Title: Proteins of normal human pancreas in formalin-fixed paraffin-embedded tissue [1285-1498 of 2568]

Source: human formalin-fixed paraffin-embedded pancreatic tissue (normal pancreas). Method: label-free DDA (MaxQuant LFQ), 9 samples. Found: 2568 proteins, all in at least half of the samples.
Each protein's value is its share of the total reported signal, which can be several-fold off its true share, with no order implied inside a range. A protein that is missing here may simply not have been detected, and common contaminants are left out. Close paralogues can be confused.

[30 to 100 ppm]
gene	name
ACAA1	3-ketoacyl-CoA thiolase, peroxisomal
ACBD3	Golgi resident protein GCP60
ACOT13	Acyl-coenzyme A thioesterase 13
ADK	Adenosine kinase
ADSL	Adenylosuccinate lyase
AGR2	Anterior gradient protein 2 homolog
AMT	Aminomethyltransferase, mitochondrial
AP2M1	AP-2 complex subunit mu
AP3M1	AP-3 complex subunit mu-1
APCS	Serum amyloid P-component
APOH	Beta-2-glycoprotein 1
ARF6	ADP-ribosylation factor 6
ARFGEF2	Brefeldin A-inhibited guanine nucleotide-exchange protein 2
ASMTL	Probable bifunctional dTTP/UTP pyrophosphatase/methyltransferase protein
ATP5MF	ATP synthase F(0) complex subunit f, mitochondrial
ATP5MG	ATP synthase F(0) complex subunit g, mitochondrial
ATP5PF	ATP synthase peripheral stalk subunit F6, mitochondrial
ATP6V1E1	V-type proton ATPase subunit E 1
ATP6V1G1	V-type proton ATPase subunit G 1
ATP6V1H	V-type proton ATPase subunit H
AUH	Methylglutaconyl-CoA hydratase, mitochondrial
B2M	Beta-2-microglobulin
BAG6	Large proline-rich protein BAG6
BCKDHB	2-oxoisovalerate dehydrogenase subunit beta, mitochondrial
BCKDK	Branched-chain alpha-ketoacid dehydrogenase kinase
BCLAF1	Bcl-2-associated transcription factor 1
BDH2	Dehydrogenase/reductase SDR family member 6
BLMH	Bleomycin hydrolase
BLVRA	Biliverdin reductase A
BPNT1	3'(2'),5'-bisphosphate nucleotidase 1
BSG	Basigin
BZW1	eIF5-mimic protein 2
CAB39	Calcium-binding protein 39
CAD	Multifunctional protein CAD
CAMK2D	Calcium/calmodulin-dependent protein kinase type II subunit delta
CARHSP1	Calcium-regulated heat-stable protein 1
CAVIN1	Caveolae-associated protein 1
CD44	CD44 antigen
CD59	CD59 glycoprotein
CDC37	Hsp90 co-chaperone Cdc37
CDV3	Protein CDV3 homolog
CEP164	Centrosomal protein of 164 kDa
CES1	Liver carboxylesterase 1
CHCHD2/CHCHD2P9	Coiled-coil-helix-coiled-coil-helix domain-containing protein 2
CISD2	CDGSH iron-sulfur domain-containing protein 2
COASY	Bifunctional coenzyme A synthase
COMTD1	Catechol O-methyltransferase domain-containing protein 1
COPS5	COP9 signalosome complex subunit 5
COPS6	COP9 signalosome complex subunit 6
COPZ1	Coatomer subunit zeta-1
COTL1	Coactosin-like protein
CPNE1	Copine-1
CPSF6	Cleavage and polyadenylation specificity factor subunit 6
CROCC	Rootletin
CST3	Cystatin-C
DAZAP1	DAZ-associated protein 1
DBT	Lipoamide acyltransferase component of branched-chain alpha-keto acid dehydrogenase complex, mitochondrial
DERA	Deoxyribose-phosphate aldolase
DHRS4	Dehydrogenase/reductase SDR family member 4
DKC1	H/ACA ribonucleoprotein complex subunit DKC1
DMD	Dystrophin
DPM3	Dolichol-phosphate mannosyltransferase subunit 3
DPT	Dermatopontin
DSP	Desmoplakin
EARS2	Nondiscriminating glutamyl-tRNA synthetase EARS2, mitochondrial
ECHDC1	Ethylmalonyl-CoA decarboxylase
EHD1	EH domain-containing protein 1
EIF1AX	Eukaryotic translation initiation factor 1A, X-chromosomal
EIF2B2	Translation initiation factor eIF2B subunit beta
EIF2B4	Translation initiation factor eIF2B subunit delta
EIF3G	Eukaryotic translation initiation factor 3 subunit G
EIF3J	Eukaryotic translation initiation factor 3 subunit J
EPB41L3	Band 4.1-like protein 3
EPCAM	Epithelial cell adhesion molecule
ETHE1	Persulfide dioxygenase ETHE1, mitochondrial
FAF2	FAS-associated factor 2
FAH	Fumarylacetoacetase
FAHD1	Oxaloacetate tautomerase FAHD1, mitochondrial
FAHD2A	Oxaloacetate tautomerase FAHD2A, mitochondrial
FAM114A1	Protein NOXP20
FAM98B	Protein FAM98B
FBLN1	Fibulin-1
FBXO2	F-box only protein 2
FHL1	Four and a half LIM domains protein 1
FIS1	Mitochondrial fission 1 protein
FMC1/LUC7L2	Protein FMC1 homolog
FNDC3A	Fibronectin type-III domain-containing protein 3A
FSCN1	Fascin
FUNDC2	FUN14 domain-containing protein 2
G6PD	Glucose-6-phosphate 1-dehydrogenase
GBF1	Golgi-specific brefeldin A-resistance guanine nucleotide exchange factor 1
GCLC	Glutamate--cysteine ligase catalytic subunit
GFM1	Elongation factor G, mitochondrial
GGT3P/GGT1	Putative glutathione hydrolase 3 proenzyme
GMPS	GMP synthase [glutamine-hydrolyzing]
GPHN	Gephyrin
GPT2	Alanine aminotransferase 2
GPX4	Phospholipid hydroperoxide glutathione peroxidase GPX4
HLA-DRA	HLA class II histocompatibility antigen, DR alpha chain
HNRNPA0	Heterogeneous nuclear ribonucleoprotein A0
HOGA1	4-hydroxy-2-oxoglutarate aldolase, mitochondrial
IDH3G	Isocitrate dehydrogenase [NAD] subunit gamma, mitochondrial
IMPA1	Inositol monophosphatase 1
IPO7	Importin-7
IST1	IST1 homolog
JUP	Junction plakoglobin
KYAT3	Kynurenine--oxoglutarate transaminase 3
LAD1	Ladinin-1
LANCL1	Glutathione S-transferase LANCL1
LIN7C	Protein lin-7 homolog C
LPCAT3	Lysophospholipid acyltransferase 5
LTF	Lactotransferrin
LYPLA1	Acyl-protein thioesterase 1
LYPLA2	Acyl-protein thioesterase 2
LYPLAL1	Lysophospholipase-like protein 1
MAGOHB	Protein mago nashi homolog 2
MAGT1	Dolichyl-diphosphooligosaccharide--protein glycosyltransferase subunit MAGT1
MBOAT7	Membrane-bound acylglycerophosphatidylinositol O-acyltransferase MBOAT7
ME2	NAD-dependent malic enzyme, mitochondrial
MESD	LRP chaperone MESD
MFAP4	Microfibril-associated glycoprotein 4
MGST1	Microsomal glutathione S-transferase 1
MGST3	Glutathione S-transferase 3, mitochondrial
MTCH1	Mitochondrial carrier homolog 1
MUT	Methylmalonyl-CoA mutase, mitochondrial
NDRG2	Protein NDRG2
NDUFA12	NADH dehydrogenase [ubiquinone] 1 alpha subcomplex subunit 12
NDUFA2	NADH dehydrogenase [ubiquinone] 1 alpha subcomplex subunit 2
NDUFA7	NADH dehydrogenase [ubiquinone] 1 alpha subcomplex subunit 7
NDUFB10	NADH dehydrogenase [ubiquinone] 1 beta subcomplex subunit 10
NDUFS4	NADH dehydrogenase [ubiquinone] iron-sulfur protein 4, mitochondrial
NDUFS5	NADH dehydrogenase [ubiquinone] iron-sulfur protein 5
NDUFS8	NADH dehydrogenase [ubiquinone] iron-sulfur protein 8, mitochondrial
NENF	Neudesin
NHLRC2	NHL repeat-containing protein 2
NIPSNAP2	Protein NipSnap homolog 2
NUP93	Nuclear pore complex protein Nup93
OCIAD1	OCIA domain-containing protein 1
OS9	Protein OS-9
OXSR1	Serine/threonine-protein kinase OSR1
PDAP1	28 kDa heat- and acid-stable phosphoprotein
PDCD5	Programmed cell death protein 5
PEPD	Xaa-Pro dipeptidase
PGRMC1	Membrane-associated progesterone receptor component 1
PMPCA	Mitochondrial-processing peptidase subunit alpha
POR	NADPH--cytochrome P450 reductase
PPM1A	Protein phosphatase 1A
PPP2R2A	Serine/threonine-protein phosphatase 2A 55 kDa regulatory subunit B alpha isoform
PRPSAP2	Phosphoribosyl pyrophosphate synthase-associated protein 2
PSMD4	26S proteasome non-ATPase regulatory subunit 4
PSMF1	Proteasome inhibitor PI31 subunit
PTGES2	Prostaglandin E synthase 2
PUF60	Poly(U)-binding-splicing factor PUF60
PYCR2	Pyrroline-5-carboxylate reductase 2
RAB27A	Ras-related protein Rab-27A
RALGAPA2	Ral GTPase-activating protein subunit alpha-2
RAP1B/RAP1BL	Ras-related protein Rap-1b
RARRES2	Retinoic acid receptor responder protein 2
RBBP7	Histone-binding protein RBBP7
RDH11	Retinol dehydrogenase 11
RECQL	ATP-dependent DNA helicase Q1
REG3A	Regenerating islet-derived protein 3-alpha
RELA	Transcription factor p65
RPL22L1	Ribosomal protein eL22-like
RSU1	Ras suppressor protein 1
RUSF1	RUS family member 1
S100A13	Protein S100-A13
SARS2	Serine--tRNA ligase, mitochondrial
SBDS	Ribosome maturation protein SBDS
SCAMP3	Secretory carrier-associated membrane protein 3
SEC24A	Protein transport protein Sec24A
SEC61G	Protein transport protein Sec61 subunit gamma
SEPTIN8	Septin-8
SF1	Splicing factor 1
SF3A3	Splicing factor 3A subunit 3
SFXN3	Sideroflexin-3
SHTN1	Shootin-1
SKIC3	Superkiller complex protein 3
SKIC8	Superkiller complex protein 8
SKIV2L	Superkiller complex protein 2
SKP1	S-phase kinase-associated protein 1
SLC25A12	Electrogenic aspartate/glutamate antiporter SLC25A12, mitochondrial
SLC39A7	Zinc transporter SLC39A7
SMPDL3B	Acid sphingomyelinase-like phosphodiesterase 3b
SNRNP70	U1 small nuclear ribonucleoprotein 70 kDa
SNRPA	U1 small nuclear ribonucleoprotein A
SRP9	Signal recognition particle 9 kDa protein
SRSF6	Serine/arginine-rich splicing factor 6
SUGT1	Protein SGT1 homolog
SYNGR2	Synaptogyrin-2
TCEA1	Transcription elongation factor A protein 1
TFAM	Transcription factor A, mitochondrial
THRAP3	Thyroid hormone receptor-associated protein 3
TM9SF3	Transmembrane 9 superfamily member 3
TMEM109	Voltage-gated monoatomic cation channel TMEM109
TMEM33	Transmembrane protein 33
TNS1	Tensin-1
TOR1AIP1	Torsin-1A-interacting protein 1
TPR	Nucleoprotein TPR
TRIM9	E3 ubiquitin-protein ligase TRIM9
TTLL12	Tubulin--tyrosine ligase-like protein 12
TTN	Titin
TWF1	Twinfilin-1
TXNDC17	Thioredoxin domain-containing protein 17
UAP1	UDP-N-acetylhexosamine pyrophosphorylase
UBA6	Ubiquitin-like modifier-activating enzyme 6
UBE2L3	Ubiquitin-conjugating enzyme E2 L3
UCHL5	Ubiquitin carboxyl-terminal hydrolase isozyme L5
UQCRQ	Cytochrome b-c1 complex subunit 8
USP9X	Ubiquitin carboxyl-terminal hydrolase 9X
VPS29	Vacuolar protein sorting-associated protein 29
VPS4B	Vacuolar protein sorting-associated protein 4B
XPO7	Exportin-7
YKT6	Synaptobrevin homolog YKT6